**LOC123189063 (oxoglutarate dehydrogenase (succinyl-transferring)), Triticum aestivum**

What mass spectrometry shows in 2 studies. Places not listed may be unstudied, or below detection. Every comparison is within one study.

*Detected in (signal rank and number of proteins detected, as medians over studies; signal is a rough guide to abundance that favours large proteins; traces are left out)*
  root  #140 of 6100 (1 study)
  leaf  #280 of 4100 (1 study)

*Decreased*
  drought (20% PEG-6000, 8 days) vs control [leaves of hydroponically grown wheat seedlings (cultivar Leningradskaya 6)]: 1.6× (n=3)